Homo sapiens DNA-directed RNA polymerase II subunit RPB11-b2 (POLR2J3) [Q9H1A7]

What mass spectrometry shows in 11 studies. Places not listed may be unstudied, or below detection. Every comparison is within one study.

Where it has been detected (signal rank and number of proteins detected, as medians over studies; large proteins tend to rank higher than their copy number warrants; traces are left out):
• BeWo b30 cells [#1700 of 3400 (1 study)]
• HT-1080 cells [#3400 of 8900 (1 study)]
• iPS cells [#2500 of 4300 (1 study)]
• SUM159PT cells [#3700 of 7200 (1 study)]
• colon [#3200 of 4800 (1 study)]
• MCF7 cells [#4800 of 8600 (1 study)]
• medulloblastoma [#4700 of 7200 (1 study)]
• head and neck squamous cell carcinoma tumor [#5500 of 9200 (1 study)]
• Jurkat cells [#5100 of 7700 (1 study)]

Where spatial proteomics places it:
• nucleus [SGBS adipocytes]
• cytosol [SGBS preadipocytes]

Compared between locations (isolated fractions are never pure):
• Homo sapiens CD4+ T cells | nucleus vs cytosol, resting cells | 4.8-fold higher (n=3)